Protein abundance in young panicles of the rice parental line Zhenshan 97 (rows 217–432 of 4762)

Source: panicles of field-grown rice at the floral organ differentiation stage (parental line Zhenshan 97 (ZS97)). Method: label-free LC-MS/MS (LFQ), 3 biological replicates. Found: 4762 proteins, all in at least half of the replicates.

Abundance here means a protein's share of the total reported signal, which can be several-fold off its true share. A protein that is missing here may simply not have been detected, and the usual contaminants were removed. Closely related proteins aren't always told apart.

{"Rank": 217, "Id": "OsMH_03T0063500.1", "Description": "adenylosuccinate synthetase, chloroplastic", "Abundance (%)": 0.095}
{"Rank": 218, "Id": "OsMH_03T0569200.1", "Description": "glutamate dehydrogenase", "Abundance (%)": 0.095}
{"Rank": 219, "Id": "OsMH_12T0210700.4", "Description": "UDP-glucose 6-dehydrogenase 5", "Abundance (%)": 0.094}
{"Rank": 220, "Id": "OsMH_01T0162200.1", "Description": "protein argonaute 4A", "Abundance (%)": 0.093}
{"Rank": 221, "Id": "OsMH_10T0286200.1", "Description": "60S ribosomal protein L23", "Abundance (%)": 0.092}
{"Rank": 222, "Id": "OsMH_07T0324800.1", "Description": "reactive Intermediate Deaminase A, chloroplastic", "Abundance (%)": 0.092}
{"Rank": 223, "Id": "OsMH_11T0263700.1", "Description": "6-phosphogluconate dehydrogenase, decarboxylating 2, chloroplastic", "Abundance (%)": 0.092}
{"Rank": 224, "Id": "OsMH_05T0368500.1", "Description": "40S ribosomal protein S26-like", "Abundance (%)": 0.091}
{"Rank": 225, "Id": "OsMH_06T0028200.1", "Description": "transketolase, chloroplastic", "Abundance (%)": 0.091}
{"Rank": 226, "Id": "OsMH_12T0259600.3", "Description": "glycine-rich RNA-binding protein blt801", "Abundance (%)": 0.091}
{"Rank": 227, "Id": "OsMH_03T0124000.1", "Description": "NHP2-like protein 1", "Abundance (%)": 0.091}
{"Rank": 228, "Id": "OsMH_05T0142400.4", "Description": "eukaryotic translation initiation factor 3 subunit I", "Abundance (%)": 0.091}
{"Rank": 229, "Id": "OsMH_05T0435400.1", "Description": "dynamin-related protein 5A", "Abundance (%)": 0.09}
{"Rank": 230, "Id": "OsMH_08T0433500.2", "Description": "putative disease resistance protein RGA4", "Abundance (%)": 0.09}
{"Rank": 231, "Id": "OsMH_10T0318300.1", "Description": "membrane steroid-binding protein 2", "Abundance (%)": 0.09}
{"Rank": 232, "Id": "OsMH_11T0396800.1", "Description": "translationally-controlled tumor protein homolog", "Abundance (%)": 0.09}
{"Rank": 233, "Id": "OsMH_01T0169800.1", "Description": "tubulin beta-1 chain", "Abundance (%)": 0.09}
{"Rank": 234, "Id": "OsMH_05T0225200.1", "Description": "superoxide dismutase", "Abundance (%)": 0.09}
{"Rank": 235, "Id": "OsMH_02T0557200.1", "Description": "formin-like protein 7", "Abundance (%)": 0.089}
{"Rank": 236, "Id": "OsMH_06T0083300.1", "Description": "20 kDa chaperonin, chloroplastic isoform X2", "Abundance (%)": 0.089}
{"Rank": 237, "Id": "OsMH_12T0345400.1", "Description": "eukaryotic translation initiation factor 2 subunit gamma", "Abundance (%)": 0.089}
{"Rank": 238, "Id": "OsMH_01T0580400.1", "Description": "2,3-bisphosphoglycerate-independent phosphoglycerate mutase", "Abundance (%)": 0.089}
{"Rank": 239, "Id": "OsMH_06T0135700.1", "Description": "endoglucanase 17", "Abundance (%)": 0.089}
{"Rank": 240, "Id": "OsMH_06T0009000.1", "Description": "6-phosphogluconate dehydrogenase, decarboxylating 1", "Abundance (%)": 0.088}
{"Rank": 241, "Id": "OsMH_09T0321800.1", "Description": "heat shock 70 kDa protein, mitochondrial", "Abundance (%)": 0.088}
{"Rank": 242, "Id": "OsMH_03T0590400.1", "Description": "leukotriene A-4 hydrolase homolog", "Abundance (%)": 0.088}
{"Rank": 243, "Id": "OsMH_07T0081500.2", "Description": "methylmalonate-semialdehyde dehydrogenase [acylating], mitochondrial", "Abundance (%)": 0.088}
{"Rank": 244, "Id": "OsMH_02T0551700.1", "Description": "eukaryotic translation initiation factor 3 subunit G", "Abundance (%)": 0.087}
{"Rank": 245, "Id": "OsMH_11T0041600.3", "Description": "pyruvate kinase 1, cytosolic", "Abundance (%)": 0.087}
{"Rank": 246, "Id": "OsMH_06T0082500.1", "Description": "3-oxoacyl-[acyl-carrier-protein] synthase I, chloroplastic", "Abundance (%)": 0.086}
{"Rank": 247, "Id": "OsMH_08T0088300.1", "Description": "obg-like ATPase 1", "Abundance (%)": 0.086}
{"Rank": 248, "Id": "OsMH_06T0377100.1", "Description": "serine-threonine kinase receptor-associated protein", "Abundance (%)": 0.085}
{"Rank": 249, "Id": "OsMH_03T0306400.1", "Description": "allene oxide cyclase 3, chloroplastic", "Abundance (%)": 0.085}
{"Rank": 250, "Id": "OsMH_04T0334100.3", "Description": "protein TIC 40, chloroplastic", "Abundance (%)": 0.085}
{"Rank": 251, "Id": "OsMH_11T0037300.1", "Description": "2-isopropylmalate synthase A", "Abundance (%)": 0.085}
{"Rank": 252, "Id": "OsMH_06T0431800.1", "Description": "V-type proton ATPase catalytic subunit A", "Abundance (%)": 0.084}
{"Rank": 253, "Id": "OsMH_06T0012700.3", "Description": "60S ribosomal protein L13-1", "Abundance (%)": 0.084}
{"Rank": 254, "Id": "OsMH_06T0468500.1", "Description": "60S acidic ribosomal protein P3", "Abundance (%)": 0.084}
{"Rank": 255, "Id": "OsMH_03T0213500.1", "Description": "40S ribosomal protein S21", "Abundance (%)": 0.082}
{"Rank": 256, "Id": "OsMH_02T0574800.1", "Description": "NADH dehydrogenase [ubiquinone] 1 alpha subcomplex subunit 9, mitochondrial", "Abundance (%)": 0.082}
{"Rank": 257, "Id": "OsMH_01T0601900.1", "Description": "triosephosphate isomerase, cytosolic-like", "Abundance (%)": 0.082}
{"Rank": 258, "Id": "OsMH_05T0452000.1", "Description": "histone H2B.9", "Abundance (%)": 0.082}
{"Rank": 259, "Id": "OsMH_12T0004800.3", "Description": "ubiquitin-activating enzyme E1 2", "Abundance (%)": 0.082}
{"Rank": 260, "Id": "OsMH_03T0045200.1", "Description": "cell division cycle protein 48 homolog", "Abundance (%)": 0.081}
{"Rank": 261, "Id": "OsMH_01T0163000.1", "Description": "mitochondrial import receptor subunit TOM40-1", "Abundance (%)": 0.081}
{"Rank": 262, "Id": "OsMH_01T0645000.1", "Description": "fructokinase-1", "Abundance (%)": 0.081}
{"Rank": 263, "Id": "OsMH_12T0066300.1", "Description": "probable L-ascorbate peroxidase 6, chloroplastic", "Abundance (%)": 0.081}
{"Rank": 264, "Id": "OsMH_12T0021200.1", "Description": "40S ribosomal protein S16", "Abundance (%)": 0.081}
{"Rank": 265, "Id": "OsMH_09T0076000.1", "Description": "60S ribosomal protein L17", "Abundance (%)": 0.08}
{"Rank": 266, "Id": "OsMH_03T0139100.3", "Description": "topless-related protein 1 isoform X1", "Abundance (%)": 0.08}
{"Rank": 267, "Id": "OsMH_10T0092100.1", "Description": "alanine--tRNA ligase", "Abundance (%)": 0.08}
{"Rank": 268, "Id": "OsMH_07T0031000.1", "Description": "succinate dehydrogenase [ubiquinone] flavoprotein subunit, mitochondrial", "Abundance (%)": 0.08}
{"Rank": 269, "Id": "OsMH_12T0360400.1", "Description": "cysteine synthase", "Abundance (%)": 0.08}
{"Rank": 270, "Id": "OsMH_02T0526800.1", "Description": "peptidyl-prolyl cis-trans isomerase FKBP12", "Abundance (%)": 0.08}
{"Rank": 271, "Id": "OsMH_08T0423700.1", "Description": "nuclear transport factor 2", "Abundance (%)": 0.08}
{"Rank": 272, "Id": "OsMH_02T0439800.2", "Description": "tripeptidyl-peptidase 2", "Abundance (%)": 0.08}
{"Rank": 273, "Id": "OsMH_10T0290000.2", "Description": "heterogeneous nuclear ribonucleoprotein 1", "Abundance (%)": 0.079}
{"Rank": 274, "Id": "OsMH_03T0586300.1", "Description": "probable methylenetetrahydrofolate reductase", "Abundance (%)": 0.079}
{"Rank": 275, "Id": "OsMH_10T0277700.2", "Description": "3-ketoacyl-CoA thiolase 2, peroxisomal", "Abundance (%)": 0.079}
{"Rank": 276, "Id": "OsMH_05T0416200.1", "Description": "translation initiation factor IF-2", "Abundance (%)": 0.078}
{"Rank": 277, "Id": "OsMH_12T0346900.1", "Description": "thiosulfate/3-mercaptopyruvate sulfurtransferase 2 isoform X1", "Abundance (%)": 0.078}
{"Rank": 278, "Id": "OsMH_09T0206600.1", "Description": "isochorismate synthase 1, chloroplastic", "Abundance (%)": 0.078}
{"Rank": 279, "Id": "OsMH_02T0559500.1", "Description": "aspartate aminotransferase, chloroplastic", "Abundance (%)": 0.077}
{"Rank": 280, "Id": "OsMH_04T0366600.1", "Description": "eukaryotic translation initiation factor 4B1", "Abundance (%)": 0.077}
{"Rank": 281, "Id": "OsMH_11T0183000.1", "Description": "adenylate kinase 4", "Abundance (%)": 0.077}
{"Rank": 282, "Id": "OsMH_04T0556800.5", "Description": "chaperone protein ClpC1, chloroplastic", "Abundance (%)": 0.077}
{"Rank": 283, "Id": "OsMH_11T0210100.2", "Description": "protein transport protein SEC23", "Abundance (%)": 0.076}
{"Rank": 284, "Id": "OsMH_01T0658800.2", "Description": "dolichyl-diphosphooligosaccharide--protein glycosyltransferase subunit 2", "Abundance (%)": 0.076}
{"Rank": 285, "Id": "OsMH_03T0499600.1", "Description": "dynamin-related protein 1C", "Abundance (%)": 0.076}
{"Rank": 286, "Id": "OsMH_01T0408600.1", "Description": "putative cytochrome c oxidase subunit 5b-like", "Abundance (%)": 0.076}
{"Rank": 287, "Id": "OsMH_06T0334400.1", "Description": "ras-related protein RIC2", "Abundance (%)": 0.076}
{"Rank": 288, "Id": "OsMH_02T0087500.5", "Description": "citrate synthase 4, mitochondrial", "Abundance (%)": 0.076}
{"Rank": 289, "Id": "OsMH_05T0465000.1", "Description": "pro-resilin", "Abundance (%)": 0.075}
{"Rank": 290, "Id": "OsMH_01T0139500.1", "Description": "importin subunit alpha-1a", "Abundance (%)": 0.075}
{"Rank": 291, "Id": "OsMH_03T0195400.3", "Description": "14 kDa zinc-binding protein", "Abundance (%)": 0.075}
{"Rank": 292, "Id": "OsMH_03T0068800.1", "Description": "3-ketoacyl-CoA synthase 10", "Abundance (%)": 0.075}
{"Rank": 293, "Id": "OsMH_11T0380000.1", "Description": "40S ribosomal protein S29", "Abundance (%)": 0.075}
{"Rank": 294, "Id": "OsMH_09T0382000.1", "Description": "monodehydroascorbate reductase", "Abundance (%)": 0.075}
{"Rank": 295, "Id": "OsMH_02T0476800.1", "Description": "ornithine carbamoyltransferase, chloroplastic isoform X1", "Abundance (%)": 0.075}
{"Rank": 296, "Id": "OsMH_02T0304200.2", "Description": "acetolactate synthase 1, chloroplastic", "Abundance (%)": 0.074}
{"Rank": 297, "Id": "OsMH_05T0251600.2", "Description": "nuclear pore complex protein NUP50B", "Abundance (%)": 0.074}
{"Rank": 298, "Id": "OsMH_08T0182700.1", "Description": "threonine--tRNA ligase, mitochondrial 1", "Abundance (%)": 0.074}
{"Rank": 299, "Id": "OsMH_12T0106000.2", "Description": "argininosuccinate synthase, chloroplastic", "Abundance (%)": 0.074}
{"Rank": 300, "Id": "OsMH_10T0349600.1", "Description": "ubiquitin domain-containing protein DSK2a", "Abundance (%)": 0.073}
{"Rank": 301, "Id": "OsMH_04T0516500.1", "Description": "D-3-phosphoglycerate dehydrogenase 3, chloroplastic", "Abundance (%)": 0.073}
{"Rank": 302, "Id": "OsMH_03T0527300.1", "Description": "stem-specific protein TSJT1", "Abundance (%)": 0.073}
{"Rank": 303, "Id": "OsMH_03T0177200.1", "Description": "40S ribosomal protein S7-like", "Abundance (%)": 0.073}
{"Rank": 304, "Id": "OsMH_07T0243400.1", "Description": "26S proteasome non-ATPase regulatory subunit 8 homolog A", "Abundance (%)": 0.073}
{"Rank": 305, "Id": "OsMH_08T0436500.1", "Description": "RNA-binding protein 1 isoform X2", "Abundance (%)": 0.073}
{"Rank": 306, "Id": "OsMH_06T0344700.1", "Description": "LOW QUALITY PROTEIN: T-complex protein 1 subunit epsilon-like", "Abundance (%)": 0.072}
{"Rank": 307, "Id": "OsMH_08T0332500.1", "Description": "dihydrolipoyllysine-residue acetyltransferase component 4 of pyruvate dehydrogenase complex,chloroplastic", "Abundance (%)": 0.072}
{"Rank": 308, "Id": "OsMH_12T0310100.4", "Description": "protein MODIFIER OF SNC1 1 isoform X1", "Abundance (%)": 0.072}
{"Rank": 309, "Id": "OsMH_02T0126700.1", "Description": "U2 small nuclear ribonucleoprotein A", "Abundance (%)": 0.071}
{"Rank": 310, "Id": "OsMH_01T0140100.1", "Description": "GTP-binding protein SAR1A", "Abundance (%)": 0.071}
{"Rank": 311, "Id": "OsMH_08T0364200.1", "Description": "activator of 90 kDa heat shock protein ATPase homolog 1", "Abundance (%)": 0.071}
{"Rank": 312, "Id": "OsMH_01T0066800.1", "Description": "phospholipase D alpha 1", "Abundance (%)": 0.071}
{"Rank": 313, "Id": "OsMH_02T0112600.4", "Description": "elongation factor 1-gamma 2", "Abundance (%)": 0.071}
{"Rank": 314, "Id": "OsMH_03T0055900.1", "Description": "TATA-binding protein-associated factor 2N isoform X2", "Abundance (%)": 0.071}
{"Rank": 315, "Id": "OsMH_03T0582900.1", "Description": "mitochondrial Rho GTPase 1", "Abundance (%)": 0.071}
{"Rank": 316, "Id": "OsMH_04T0337600.1", "Description": "26S proteasome non-ATPase regulatory subunit 11 homolog", "Abundance (%)": 0.071}
{"Rank": 317, "Id": "OsMH_02T0004800.1", "Description": "L-lactate dehydrogenase A", "Abundance (%)": 0.071}
{"Rank": 318, "Id": "OsMH_11T0310800.1", "Description": "probable xyloglucan endotransglucosylase/hydrolase", "Abundance (%)": 0.071}
{"Rank": 319, "Id": "OsMH_06T0399700.1", "Description": "peroxiredoxin-2E-1, chloroplastic", "Abundance (%)": 0.071}
{"Rank": 320, "Id": "OsMH_09T0129100.1", "Description": "ubiquitin-conjugating enzyme E2 variant 1C", "Abundance (%)": 0.071}
{"Rank": 321, "Id": "OsMH_08T0417600.3", "Description": "70 kDa peptidyl-prolyl isomerase", "Abundance (%)": 0.071}
{"Rank": 322, "Id": "OsMH_01T0019700.2", "Description": "eukaryotic translation initiation factor 3 subunit A", "Abundance (%)": 0.07}
{"Rank": 323, "Id": "OsMH_08T0022700.1", "Description": "glyceraldehyde-3-phosphate dehydrogenase 1, cytosolic", "Abundance (%)": 0.07}
{"Rank": 324, "Id": "OsMH_07T0433200.1", "Description": "H/ACA ribonucleoprotein complex subunit 4", "Abundance (%)": 0.07}
{"Rank": 325, "Id": "OsMH_06T0417600.1", "Description": "ATP synthase subunit O, mitochondrial", "Abundance (%)": 0.069}
{"Rank": 326, "Id": "OsMH_01T0684100.1", "Description": "S-formylglutathione hydrolase isoform X1", "Abundance (%)": 0.069}
{"Rank": 327, "Id": "OsMH_07T0369000.1", "Description": "40S ribosomal protein S11", "Abundance (%)": 0.069}
{"Rank": 328, "Id": "OsMH_02T0565600.1", "Description": "proliferating cell nuclear antigen", "Abundance (%)": 0.069}
{"Rank": 329, "Id": "OsMH_03T0407800.1", "Description": "serpin-ZXA", "Abundance (%)": 0.069}
{"Rank": 330, "Id": "OsMH_03T0518400.1", "Description": "translation initiation factor IF-2", "Abundance (%)": 0.068}
{"Rank": 331, "Id": "OsMH_06T0002600.2", "Description": "peroxisomal acyl-coenzyme A oxidase 1", "Abundance (%)": 0.068}
{"Rank": 332, "Id": "OsMH_01T0516500.1", "Description": "glucan endo-1,3-beta-glucosidase 13", "Abundance (%)": 0.068}
{"Rank": 333, "Id": "OsMH_07T0417800.1", "Description": "alanine aminotransferase 2", "Abundance (%)": 0.068}
{"Rank": 334, "Id": "OsMH_02T0332900.2", "Description": "serine decarboxylase 1", "Abundance (%)": 0.067}
{"Rank": 335, "Id": "OsMH_06T0351600.1", "Description": "elongation factor 1-gamma 3", "Abundance (%)": 0.067}
{"Rank": 336, "Id": "OsMH_04T0305300.3", "Description": "calnexin homolog", "Abundance (%)": 0.067}
{"Rank": 337, "Id": "OsMH_05T0443700.1", "Description": "60S ribosomal protein L18a-like", "Abundance (%)": 0.066}
{"Rank": 338, "Id": "OsMH_02T0089900.1", "Description": "fumarylacetoacetase", "Abundance (%)": 0.066}
{"Rank": 339, "Id": "OsMH_02T0022500.1", "Description": "3-isopropylmalate dehydratase large subunit", "Abundance (%)": 0.066}
{"Rank": 340, "Id": "OsMH_05T0443000.2", "Description": "splicing factor U2af small subunit B", "Abundance (%)": 0.064}
{"Rank": 341, "Id": "OsMH_01T0666000.1", "Description": "small ubiquitin-related modifier 1-like", "Abundance (%)": 0.064}
{"Rank": 342, "Id": "OsMH_06T0475900.1", "Description": "peptidyl-prolyl cis-trans isomerase CYP20-1 isoform X2", "Abundance (%)": 0.064}
{"Rank": 343, "Id": "OsMH_02T0390000.1", "Description": "eukaryotic translation initiation factor 2A", "Abundance (%)": 0.064}
{"Rank": 344, "Id": "OsMH_01T0211400.1", "Description": "dihydrolipoyl dehydrogenase 1, mitochondrial", "Abundance (%)": 0.064}
{"Rank": 345, "Id": "OsMH_09T0336700.1", "Description": "ankyrin repeat domain-containing protein 2B", "Abundance (%)": 0.064}
{"Rank": 346, "Id": "OsMH_08T0349100.1", "Description": "D-3-phosphoglycerate dehydrogenase 1, chloroplastic", "Abundance (%)": 0.063}
{"Rank": 347, "Id": "OsMH_11T0004000.1", "Description": "clathrin heavy chain 1", "Abundance (%)": 0.063}
{"Rank": 348, "Id": "OsMH_05T0333400.1", "Description": "polypyrimidine tract-binding protein homolog 3 isoform X2", "Abundance (%)": 0.063}
{"Rank": 349, "Id": "OsMH_07T0011800.1", "Description": "eukaryotic translation initiation factor 5A-4", "Abundance (%)": 0.063}
{"Rank": 350, "Id": "OsMH_04T0283400.1", "Description": "ras GTPase-activating protein-binding protein 1 isoform X1", "Abundance (%)": 0.063}
{"Rank": 351, "Id": "OsMH_12T0170800.1", "Description": "serine hydroxymethyltransferase 4", "Abundance (%)": 0.062}
{"Rank": 352, "Id": "OsMH_01T0170100.1", "Description": "gamma carbonic anhydrase 1, mitochondrial", "Abundance (%)": 0.062}
{"Rank": 353, "Id": "OsMH_03T0526900.1", "Description": "ATP-sulfurylase 3, chloroplastic", "Abundance (%)": 0.062}
{"Rank": 354, "Id": "OsMH_07T0382000.1", "Description": "probable succinyl-CoA ligase", "Abundance (%)": 0.062}
{"Rank": 355, "Id": "OsMH_12T0312200.1", "Description": "osmotin-like protein", "Abundance (%)": 0.061}
{"Rank": 356, "Id": "OsMH_03T0161400.1", "Description": "THO complex subunit 4A", "Abundance (%)": 0.061}
{"Rank": 357, "Id": "OsMH_07T0422200.1", "Description": "40S ribosomal protein S6", "Abundance (%)": 0.061}
{"Rank": 358, "Id": "OsMH_08T0224600.3", "Description": "GMP synthase [glutamine-hydrolyzing]", "Abundance (%)": 0.061}
{"Rank": 359, "Id": "OsMH_01T0114200.1", "Description": "reticulon-like protein B1", "Abundance (%)": 0.061}
{"Rank": 360, "Id": "OsMH_08T0438700.1", "Description": "probable L-ascorbate peroxidase 4", "Abundance (%)": 0.06}
{"Rank": 361, "Id": "OsMH_03T0258000.1", "Description": "proteasome subunit alpha type-2", "Abundance (%)": 0.06}
{"Rank": 362, "Id": "OsMH_04T0419700.1", "Description": "aldehyde dehydrogenase family 3 member F1", "Abundance (%)": 0.06}
{"Rank": 363, "Id": "OsMH_08T0055600.1", "Description": "acyl-CoA-binding protein", "Abundance (%)": 0.06}
{"Rank": 364, "Id": "OsMH_03T0073400.1", "Description": "protein ASPARTIC PROTEASE IN GUARD CELL 2", "Abundance (%)": 0.06}
{"Rank": 365, "Id": "OsMH_10T0367400.1", "Description": "RNA-binding KH domain-containing protein PEPPER", "Abundance (%)": 0.06}
{"Rank": 366, "Id": "OsMH_05T0378900.1", "Description": "histone-lysine N-methyltransferase, H3 lysine-9 specific SUVH1", "Abundance (%)": 0.06}
{"Rank": 367, "Id": "OsMH_03T0377000.1", "Description": "lysine--tRNA ligase", "Abundance (%)": 0.06}
{"Rank": 368, "Id": "OsMH_03T0507600.1", "Description": "cyclase-associated protein 1", "Abundance (%)": 0.059}
{"Rank": 369, "Id": "OsMH_12T0286800.1", "Description": "putative stoned B-like protein", "Abundance (%)": 0.059}
{"Rank": 370, "Id": "OsMH_03T0562600.1", "Description": "dnaJ protein homolog", "Abundance (%)": 0.059}
{"Rank": 371, "Id": "OsMH_02T0510100.1", "Description": "E2F transcription factor-like E2FE", "Abundance (%)": 0.059}
{"Rank": 372, "Id": "OsMH_07T0443000.1", "Description": "NADH dehydrogenase [ubiquinone] flavoprotein 1, mitochondrial", "Abundance (%)": 0.059}
{"Rank": 373, "Id": "OsMH_03T0542000.1", "Description": "subtilisin-like protease SBT1.7", "Abundance (%)": 0.059}
{"Rank": 374, "Id": "OsMH_04T0390500.1", "Description": "GDSL esterase/lipase LTL1", "Abundance (%)": 0.059}
{"Rank": 375, "Id": "OsMH_04T0331400.1", "Description": "ultraviolet-B receptor UVR8", "Abundance (%)": 0.058}
{"Rank": 376, "Id": "OsMH_12T0060300.2", "Description": "gamma carbonic anhydrase 2, mitochondrial", "Abundance (%)": 0.058}
{"Rank": 377, "Id": "OsMH_02T0093300.1", "Description": "26S protease regulatory subunit S10B homolog B", "Abundance (%)": 0.058}
{"Rank": 378, "Id": "OsMH_08T0416800.1", "Description": "60S ribosomal protein L32-1-like", "Abundance (%)": 0.058}
{"Rank": 379, "Id": "OsMH_04T0354600.1", "Description": "plant UBX domain-containing protein 4", "Abundance (%)": 0.058}
{"Rank": 380, "Id": "OsMH_04T0388300.2", "Description": "polyadenylate-binding protein 2", "Abundance (%)": 0.058}
{"Rank": 381, "Id": "OsMH_02T0542600.1", "Description": "subtilisin-like protease SBT1.4", "Abundance (%)": 0.058}
{"Rank": 382, "Id": "OsMH_05T0276900.2", "Description": "protein QUIRKY", "Abundance (%)": 0.057}
{"Rank": 383, "Id": "OsMH_03T0177300.1", "Description": "malonyl CoA-acyl carrier protein transacylase", "Abundance (%)": 0.057}
{"Rank": 384, "Id": "OsMH_01T0479200.2", "Description": "threonine synthase, chloroplastic", "Abundance (%)": 0.057}
{"Rank": 385, "Id": "OsMH_03T0570000.1", "Description": "PITH domain-containing protein At3g04780", "Abundance (%)": 0.057}
{"Rank": 386, "Id": "OsMH_02T0439600.1", "Description": "probable phospholipid hydroperoxide glutathione peroxidase", "Abundance (%)": 0.057}
{"Rank": 387, "Id": "OsMH_06T0114000.1", "Description": "protein BOBBER 1", "Abundance (%)": 0.057}
{"Rank": 388, "Id": "OsMH_07T0080100.1", "Description": "glycine-rich RNA-binding protein RZ1C", "Abundance (%)": 0.057}
{"Rank": 389, "Id": "OsMH_10T0375700.1", "Description": "abscisic acid receptor PYR1", "Abundance (%)": 0.057}
{"Rank": 390, "Id": "OsMH_07T0000300.1", "Description": "probable pyridoxal 5-phosphate synthase subunit PDX1.1", "Abundance (%)": 0.056}
{"Rank": 391, "Id": "OsMH_04T0029900.2", "Description": "protein transport protein Sec24-like At3g07100", "Abundance (%)": 0.056}
{"Rank": 392, "Id": "OsMH_03T0552900.1", "Description": "glucose-6-phosphate isomerase, cytosolic A", "Abundance (%)": 0.056}
{"Rank": 393, "Id": "OsMH_03T0589600.1", "Description": "40S ribosomal protein S23", "Abundance (%)": 0.056}
{"Rank": 394, "Id": "OsMH_01T0122600.1", "Description": "exportin-2", "Abundance (%)": 0.056}
{"Rank": 395, "Id": "OsMH_07T0459900.1", "Description": "REF/SRPP-like protein At3g05500", "Abundance (%)": 0.056}
{"Rank": 396, "Id": "OsMH_04T0391100.1", "Description": "isocitrate dehydrogenase", "Abundance (%)": 0.056}
{"Rank": 397, "Id": "OsMH_01T0218700.1", "Description": "dihydrolipoyl dehydrogenase 1, chloroplastic", "Abundance (%)": 0.056}
{"Rank": 398, "Id": "OsMH_03T0516300.1", "Description": "zinc finger BED domain-containing protein RICESLEEPER 2", "Abundance (%)": 0.056}
{"Rank": 399, "Id": "OsMH_05T0277300.2", "Description": "26S proteasome non-ATPase regulatory subunit 14 homolog", "Abundance (%)": 0.055}
{"Rank": 400, "Id": "OsMH_08T0241200.1", "Description": "pyrophosphate--fructose 6-phosphate 1-phosphotransferase subunit alpha", "Abundance (%)": 0.055}
{"Rank": 401, "Id": "OsMH_01T0017200.2", "Description": "probable fructose-bisphosphate aldolase 3, chloroplastic", "Abundance (%)": 0.055}
{"Rank": 402, "Id": "OsMH_08T0048700.1", "Description": "transaldolase", "Abundance (%)": 0.055}
{"Rank": 403, "Id": "OsMH_03T0578600.1", "Description": "serine/threonine-protein phosphatase PP2A-2 catalytic subunit", "Abundance (%)": 0.055}
{"Rank": 404, "Id": "OsMH_03T0086100.2", "Description": "serine--tRNA ligase", "Abundance (%)": 0.055}
{"Rank": 405, "Id": "OsMH_03T0097300.1", "Description": "glycine-rich cell wall structural protein 1.8", "Abundance (%)": 0.055}
{"Rank": 406, "Id": "OsMH_08T0263700.1", "Description": "multiprotein-bridging factor 1a", "Abundance (%)": 0.054}
{"Rank": 407, "Id": "OsMH_05T0395200.1", "Description": "thioredoxin H-type", "Abundance (%)": 0.054}
{"Rank": 408, "Id": "OsMH_01T0414600.1", "Description": "probable aldo-keto reductase 1", "Abundance (%)": 0.054}
{"Rank": 409, "Id": "OsMH_01T0261700.2", "Description": "asparagine--tRNA ligase, cytoplasmic 3", "Abundance (%)": 0.054}
{"Rank": 410, "Id": "OsMH_03T0187700.1", "Description": "probable NADH dehydrogenase [ubiquinone] 1 alpha subcomplex subunit 5, mitochondrial", "Abundance (%)": 0.054}
{"Rank": 411, "Id": "OsMH_06T0424100.2", "Description": "U5 small nuclear ribonucleoprotein 40 kDa protein", "Abundance (%)": 0.054}
{"Rank": 412, "Id": "OsMH_02T0035600.3", "Description": "glucan endo-1,3-beta-glucosidase 6", "Abundance (%)": 0.054}
{"Rank": 413, "Id": "OsMH_04T0527000.2", "Description": "protein RCC2 isoform X1", "Abundance (%)": 0.054}
{"Rank": 414, "Id": "OsMH_01T0647200.4", "Description": "60S ribosomal protein L5-1", "Abundance (%)": 0.054}
{"Rank": 415, "Id": "OsMH_05T0396400.3", "Description": "NADH dehydrogenase [ubiquinone] flavoprotein 2, mitochondrial", "Abundance (%)": 0.054}
{"Rank": 416, "Id": "OsMH_08T0170400.1", "Description": "alpha-soluble NSF attachment protein 2", "Abundance (%)": 0.054}
{"Rank": 417, "Id": "OsMH_11T0356100.4", "Description": "histone-lysine N-methyltransferase, H3 lysine-9 specific SUVH1", "Abundance (%)": 0.054}
{"Rank": 418, "Id": "OsMH_03T0056700.1", "Description": "protein YLS3", "Abundance (%)": 0.053}
{"Rank": 419, "Id": "OsMH_02T0506200.1", "Description": "glutamine synthetase cytosolic isozyme 1-1", "Abundance (%)": 0.053}
{"Rank": 420, "Id": "OsMH_01T0069000.1", "Description": "NADH-cytochrome b5 reductase-like protein", "Abundance (%)": 0.053}
{"Rank": 421, "Id": "OsMH_05T0058500.3", "Description": "60S ribosomal protein L10-2", "Abundance (%)": 0.053}
{"Rank": 422, "Id": "OsMH_06T0344800.1", "Description": "cell division cycle and apoptosis regulator protein 1 isoform X2", "Abundance (%)": 0.053}
{"Rank": 423, "Id": "OsMH_01T0348800.4", "Description": "DEAD-box ATP-dependent RNA helicase 15", "Abundance (%)": 0.053}
{"Rank": 424, "Id": "OsMH_03T0155300.1", "Description": "protein TOC75, chloroplastic", "Abundance (%)": 0.053}
{"Rank": 425, "Id": "OsMH_02T0121300.1", "Description": "40S ribosomal protein S24-1", "Abundance (%)": 0.053}
{"Rank": 426, "Id": "OsMH_01T0702800.1", "Description": "40S ribosomal protein S10-like", "Abundance (%)": 0.053}
{"Rank": 427, "Id": "OsMH_02T0572400.1", "Description": "protein ECERIFERUM 1", "Abundance (%)": 0.053}
{"Rank": 428, "Id": "OsMH_08T0361400.1", "Description": "12-oxophytodienoate reductase 7 isoform X1", "Abundance (%)": 0.053}
{"Rank": 429, "Id": "OsMH_12T0057800.2", "Description": "nuclear pore complex protein NUP98A", "Abundance (%)": 0.052}
{"Rank": 430, "Id": "OsMH_04T0504300.1", "Description": "UBP1-associated protein 2B", "Abundance (%)": 0.052}
{"Rank": 431, "Id": "OsMH_09T0385800.1", "Description": "aldehyde dehydrogenase family 7 member A1", "Abundance (%)": 0.052}
{"Rank": 432, "Id": "OsMH_12T0268100.1", "Description": "heat shock protein 90-6, mitochondrial", "Abundance (%)": 0.052}